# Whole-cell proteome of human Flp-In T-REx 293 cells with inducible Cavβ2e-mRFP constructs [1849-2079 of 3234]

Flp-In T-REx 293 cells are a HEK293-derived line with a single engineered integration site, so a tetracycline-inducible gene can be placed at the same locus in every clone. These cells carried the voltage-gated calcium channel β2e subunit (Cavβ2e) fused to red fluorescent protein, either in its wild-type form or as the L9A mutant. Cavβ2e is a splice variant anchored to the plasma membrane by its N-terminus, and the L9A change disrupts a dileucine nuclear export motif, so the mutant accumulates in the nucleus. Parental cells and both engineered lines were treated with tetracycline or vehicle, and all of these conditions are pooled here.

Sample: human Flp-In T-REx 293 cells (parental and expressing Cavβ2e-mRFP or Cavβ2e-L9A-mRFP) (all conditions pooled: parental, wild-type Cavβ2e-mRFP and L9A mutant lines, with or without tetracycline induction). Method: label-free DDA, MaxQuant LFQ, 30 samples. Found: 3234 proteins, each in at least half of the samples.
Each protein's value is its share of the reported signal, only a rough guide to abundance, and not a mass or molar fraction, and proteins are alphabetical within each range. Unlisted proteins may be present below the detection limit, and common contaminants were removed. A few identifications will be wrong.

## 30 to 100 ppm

| gene | protein name |
| --- | --- |
| AAMP | Angio-associated migratory cell protein |
| AAR2 | Protein AAR2 homolog |
| AARS2 | Alanine--tRNA ligase, mitochondrial |
| ABCF1 | ATP-binding cassette sub-family F member 1 |
| ABHD10 | Palmitoyl-protein thioesterase ABHD10, mitochondrial |
| ABI1 | Abl interactor 1 |
| ACSL4 | Long-chain-fatty-acid--CoA ligase 4 |
| ADD3 | Gamma-adducin |
| AGFG1 | Arf-GAP domain and FG repeat-containing protein 1 |
| AIDA | Axin interactor, dorsalization-associated protein |
| AKAP8L | A-kinase anchor protein 8-like |
| ANAPC7 | Anaphase-promoting complex subunit 7 |
| ANKFY1 | Rabankyrin-5 |
| ANXA11 | Annexin A11 |
| APOBEC3C | DNA dC->dU-editing enzyme APOBEC-3C |
| APOO | MICOS complex subunit MIC26 |
| ARFIP1 | Arfaptin-1 |
| ARHGEF7 | Rho guanine nucleotide exchange factor 7 |
| ATP6V1C1 | V-type proton ATPase subunit C 1 |
| BACC1 | BPTF-associated chromatin complex component 1 |
| BROX | BRO1 domain-containing protein BROX |
| C19orf25 | UPF0449 protein C19orf25 |
| CARS1 | Cysteine--tRNA ligase, cytoplasmic |
| CCDC12 | Coiled-coil domain-containing protein 12 |
| CCDC86 | Coiled-coil domain-containing protein 86 |
| CDC123 | Translation initiation factor eIF2 assembly protein |
| CDC23 | Cell division cycle protein 23 homolog |
| CDK5 | Cyclin-dependent kinase 5 |
| CENPV | Centromere protein V |
| CHAF1B | Chromatin assembly factor 1 subunit B |
| CHAMP1 | Chromosome alignment-maintaining phosphoprotein 1 |
| CHLSN | Protein cholesin |
| CNN2 | Calponin-2 |
| COA7 | Cytochrome c oxidase assembly factor 7 |
| COMMD8 | COMM domain-containing protein 8 |
| CPD | Carboxypeptidase D |
| CPSF2 | Cleavage and polyadenylation specificity factor subunit 2 |
| CTNNBL1 | Beta-catenin-like protein 1 |
| CTPS2 | CTP synthase 2 |
| CTSC | Dipeptidyl peptidase 1 |
| CYRIB | CYFIP-related Rac1 interactor B |
| DBT | Lipoamide acyltransferase component of branched-chain alpha-keto acid dehydrogenase complex, mitochondrial |
| DCTN4 | Dynactin subunit 4 |
| DCUN1D5 | DCN1-like protein 5 |
| DDX41 | Probable ATP-dependent RNA helicase DDX41 |
| DHX16 | Pre-mRNA-splicing factor ATP-dependent RNA helicase DHX16 |
| DHX29 | ATP-dependent RNA helicase DHX29 |
| DIDO1 | Death-inducer obliterator 1 |
| DIMT1 | Dimethyladenosine transferase |
| DPM3 | Dolichol-phosphate mannosyltransferase subunit 3 |
| DRG2 | Developmentally-regulated GTP-binding protein 2 |
| DYNC1LI2 | Cytoplasmic dynein 1 light intermediate chain 2 |
| EIF1 | Eukaryotic translation initiation factor 1 |
| EIF2D | Eukaryotic translation initiation factor 2D |
| ELP2 | Elongator complex protein 2 |
| EMD | Emerin |
| EXOSC1 | Exosome complex component CSL4 |
| EXOSC10 | Exosome complex component 10 |
| FADD | FAS-associated death domain protein |
| FAH | Fumarylacetoacetase |
| FAM98A | Protein FAM98A |
| FLII | Protein flightless-1 homolog |
| FTO | Alpha-ketoglutarate-dependent dioxygenase FTO |
| GAA | Lysosomal alpha-glucosidase |
| GBF1 | Golgi-specific brefeldin A-resistance guanine nucleotide exchange factor 1 |
| GEMIN2 | Gem-associated protein 2 |
| GINS2 | DNA replication complex GINS protein PSF2 |
| GINS4 | DNA replication complex GINS protein SLD5 |
| GLG1 | Golgi apparatus protein 1 |
| GNG12 | Guanine nucleotide-binding protein G(I)/G(S)/G(O) subunit gamma-12 |
| GNPAT | Dihydroxyacetone phosphate acyltransferase |
| GPKOW | G-patch domain and KOW motifs-containing protein |
| GPN1 | GPN-loop GTPase 1 |
| GSTK1 | Glutathione S-transferase kappa 1 |
| GTF3C5 | General transcription factor 3C polypeptide 5 |
| GTPBP1 | GTP-binding protein 1 |
| HAGH | Hydroxyacylglutathione hydrolase, mitochondrial |
| HBS1L | HBS1-like protein |
| HDDC2 | 5'-deoxynucleotidase HDDC2 |
| HDHD2 | Haloacid dehalogenase-like hydrolase domain-containing protein 2 |
| HEBP1 | Heme-binding protein 1 |
| HEXA | Beta-hexosaminidase subunit alpha |
| HGH1 | Protein HGH1 homolog |
| HIC2 | Hypermethylated in cancer 2 protein |
| HINT3 | Adenosine 5'-monophosphoramidase HINT3 |
| HK2 | Hexokinase-2 |
| HMG20A | High mobility group protein 20A |
| HMGA2 | High mobility group protein HMGI-C |
| HMOX2 | Heme oxygenase 2 |
| IARS2 | Isoleucine--tRNA ligase, mitochondrial |
| IFT27 | Intraflagellar transport protein 27 homolog |
| INTS3 | Integrator complex subunit 3 |
| INTS7 | Integrator complex subunit 7 |
| IRF2BP1 | Interferon regulatory factor 2-binding protein 1 |
| IST1 | IST1 homolog |
| KIF2A | Kinesin-like protein KIF2A |
| LARP4 | La-related protein 4 |
| LBR | Delta(14)-sterol reductase LBR |
| LEO1 | RNA polymerase-associated protein LEO1 |
| LGMN | Legumain |
| LIG1 | DNA ligase 1 |
| LIG3 | DNA ligase 3 |
| LPCAT1 | Lysophosphatidylcholine acyltransferase 1 |
| LPP | Lipoma-preferred partner |
| LTV1 | Protein LTV1 homolog |
| LYRM7 | Complex III assembly factor LYRM7 |
| MAGED2 | Melanoma-associated antigen D2 |
| MAK16 | Protein MAK16 homolog |
| METTL1 | tRNA (guanine-N(7)-)-methyltransferase |
| MFAP1 | Microfibrillar-associated protein 1 |
| MGST3 | Glutathione S-transferase 3, mitochondrial |
| MMTAG2 | Multiple myeloma tumor-associated protein 2 |
| MRPL24 | Large ribosomal subunit protein uL24m |
| MRPL28 | Large ribosomal subunit protein bL28m |
| MRPL44 | Large ribosomal subunit protein mL44 |
| MRPL47 | Large ribosomal subunit protein uL29m |
| MRPS12 | Small ribosomal subunit protein uS12m |
| MRPS23 | Small ribosomal subunit protein mS23 |
| MRPS31 | Small ribosomal subunit protein mS31 |
| MRPS7 | Small ribosomal subunit protein uS7m |
| MSH3 | DNA mismatch repair protein Msh3 |
| NAPA | Alpha-soluble NSF attachment protein |
| NCSTN | Nicastrin |
| NDUFAF3 | NADH dehydrogenase [ubiquinone] 1 alpha subcomplex assembly factor 3 |
| NDUFS8 | NADH dehydrogenase [ubiquinone] iron-sulfur protein 8, mitochondrial |
| NIBAN2 | Protein Niban 2 |
| NIF3L1 | NIF3-like protein 1 |
| NOP10 | H/ACA ribonucleoprotein complex subunit 3 |
| NOSIP | Nitric oxide synthase-interacting protein |
| NPTN | Neuroplastin |
| NSA2 | Ribosome biogenesis protein NSA2 homolog |
| NUDT15 | Nucleotide triphosphate diphosphatase NUDT15 |
| NUDT2 | Bis(5'-nucleosyl)-tetraphosphatase [asymmetrical] |
| NUP37 | Nucleoporin Nup37 |
| NXF1 | Nuclear RNA export factor 1 |
| OSBP | Oxysterol-binding protein 1 |
| OSTF1 | Osteoclast-stimulating factor 1 |
| OTULIN | Ubiquitin thioesterase otulin |
| PAPOLA | Poly(A) polymerase alpha |
| PAXBP1 | PAX3- and PAX7-binding protein 1 |
| PCYOX1 | Prenylcysteine oxidase 1 |
| PCYT1A | Choline-phosphate cytidylyltransferase A |
| PDCL3 | Phosducin-like protein 3 |
| PDE12 | 2',5'-phosphodiesterase 12 |
| PHF6 | PHD finger protein 6 |
| PIH1D1 | PIH1 domain-containing protein 1 |
| PITHD1 | PITH domain-containing protein 1 |
| PKM | Pyruvate kinase |
| PLAA | Phospholipase A-2-activating protein |
| PLEC | Plectin |
| PLS1 | Plastin-1 |
| PNMA2 | Paraneoplastic antigen Ma2 |
| PNPO | Pyridoxine-5'-phosphate oxidase |
| PNPT1 | Polyribonucleotide nucleotidyltransferase 1, mitochondrial |
| POLE3 | DNA polymerase epsilon subunit 3 |
| POLR2L | DNA-directed RNA polymerases I, II, and III subunit RPABC5 |
| POR | NADPH--cytochrome P450 reductase |
| PPA2 | Inorganic pyrophosphatase 2, mitochondrial |
| PPP1R10 | Serine/threonine-protein phosphatase 1 regulatory subunit 10 |
| PPP1R12A | Protein phosphatase 1 regulatory subunit 12A |
| PPP2R5C | Serine/threonine-protein phosphatase 2A 56 kDa regulatory subunit gamma isoform |
| PPP4R2 | Serine/threonine-protein phosphatase 4 regulatory subunit 2 |
| PPP6R1 | Serine/threonine-protein phosphatase 6 regulatory subunit 1 |
| PRIM2 | DNA primase large subunit |
| PRKCA | Protein kinase C alpha type |
| PRPF38A | Pre-mRNA-splicing factor 38A |
| PRPSAP1 | Phosphoribosyl pyrophosphate synthase-associated protein 1 |
| PSMG2 | Proteasome assembly chaperone 2 |
| PTPN9 | Tyrosine-protein phosphatase non-receptor type 9 |
| PUM1 | Pumilio homolog 1 |
| PYCR3 | Pyrroline-5-carboxylate reductase 3 |
| QKI | KH domain-containing RNA-binding protein QKI |
| RABGGTB | Geranylgeranyl transferase type-2 subunit beta |
| RABL3 | Rab-like protein 3 |
| RBBP5 | Retinoblastoma-binding protein 5 |
| RBM17 | Splicing factor 45 |
| REEP5 | Receptor expression-enhancing protein 5 |
| RHOC | Rho-related GTP-binding protein RhoC |
| RIMOC1 | RAB7A-interacting MON1-CCZ1 complex subunit 1 |
| RLIG1 | RNA ligase 1 |
| RRBP1 | Ribosome-binding protein 1 |
| SCAF8 | SR-related and CTD-associated factor 8 |
| SCAMP2 | Secretory carrier-associated membrane protein 2 |
| SCML2 | Sex comb on midleg-like protein 2 |
| SDCBP | Syntenin-1 |
| SEC24A | Protein transport protein Sec24A |
| SEPTIN6 | Septin-6 |
| SEPTIN8 | Septin-8 |
| SIN3A | Paired amphipathic helix protein Sin3a |
| SKIC3 | Superkiller complex protein 3 |
| SMARCB1 | SWI/SNF-related matrix-associated actin-dependent regulator of chromatin subfamily B member 1 |
| SNX12 | Sorting nexin-12 |
| SNX9 | Sorting nexin-9 |
| SP1 | Transcription factor Sp1 |
| SPTBN2 | Spectrin beta chain, non-erythrocytic 2 |
| SRPK2 | SRSF protein kinase 2 |
| STAG2 | Cohesin subunit SA-2 |
| STX12 | Syntaxin-12 |
| SUPV3L1 | ATP-dependent RNA helicase SUPV3L1, mitochondrial |
| SYNCRIP | Heterogeneous nuclear ribonucleoprotein Q |
| SYPL1 | Synaptophysin-like protein 1 |
| TARS2 | Threonine--tRNA ligase, mitochondrial |
| TFCP2 | Alpha-globin transcription factor CP2 |
| THUMPD1 | THUMP domain-containing protein 1 |
| TM9SF4 | Transmembrane 9 superfamily member 4 |
| TMEM165 | Putative divalent cation/proton antiporter TMEM165 |
| TNPO2 | Transportin-2 |
| TP53BP1 | TP53-binding protein 1 |
| TRAPPC3 | Trafficking protein particle complex subunit 3 |
| TRIR | Telomerase RNA component interacting RNase |
| TRMT1 | tRNA (guanine(26)-N(2))-dimethyltransferase |
| TTC19 | Tetratricopeptide repeat protein 19, mitochondrial |
| TTC4 | Tetratricopeptide repeat protein 4 |
| TUBGCP2 | Gamma-tubulin complex component 2 |
| TXLNG | Gamma-taxilin |
| TXNRD2 | Thioredoxin reductase 2, mitochondrial |
| UBA6 | Ubiquitin-like modifier-activating enzyme 6 |
| UBE2C | Ubiquitin-conjugating enzyme E2 C |
| UBE2Q1 | Ubiquitin-conjugating enzyme E2 Q1 |
| UBE2S | Ubiquitin-conjugating enzyme E2 S |
| UGGT1 | UDP-glucose:glycoprotein glucosyltransferase 1 |
| VPS4A | Vacuolar protein sorting-associated protein 4A |
| WASL | Actin nucleation-promoting factor WASL |
| WBP2 | WW domain-binding protein 2 |
| WDR6 | tRNA (34-2'-O)-methyltransferase regulator WDR6 |
| WNK1 | Serine/threonine-protein kinase WNK1 |
| XRCC1 | DNA repair protein XRCC1 |
| ZC3H18 | Zinc finger CCCH domain-containing protein 18 |
| ZC3HAV1 | Zinc finger CCCH-type antiviral protein 1 |
| ZNF622 | Cytoplasmic 60S subunit biogenesis factor ZNF622 |
| ZNRD2 | Protein ZNRD2 |